AIFM2 Pyr_redox_2 domain-containing protein in Gallus gallus [E1BR24]

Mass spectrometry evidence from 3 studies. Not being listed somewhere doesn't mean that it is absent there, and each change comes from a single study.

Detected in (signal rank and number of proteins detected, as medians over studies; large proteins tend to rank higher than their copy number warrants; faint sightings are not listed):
- DT40 cells; no. 3600 of 6100 (1 study)

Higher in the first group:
- chondrogenic micromass cultures from chicken embryonic limb bud chondroprogenitor cells; day 15 vs day 1 of chondrogenic culture: 4x (n=3)

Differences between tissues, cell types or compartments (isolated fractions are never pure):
- Gallus gallus embryo cells; migrasomes (collagen) vs cell body: 1.6x higher (n=3)